# PA 30:0

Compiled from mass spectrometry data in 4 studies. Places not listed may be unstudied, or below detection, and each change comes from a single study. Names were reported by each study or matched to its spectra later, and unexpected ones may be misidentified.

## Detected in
• skeletal muscle (Mus musculus)  1 study
• cortical neurons (Mus musculus)  1 study
• Neuro2A cells (Mus musculus)  1 study

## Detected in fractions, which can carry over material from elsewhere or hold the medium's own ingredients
• RAW264.7 cells, plasma membrane (Mus musculus)  1 study

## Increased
• mouse Neuro2A Piezo1-knockout cells transiently transfected with a plasmid | TMEM120A expression vs mock vector | 2.6× (n=3)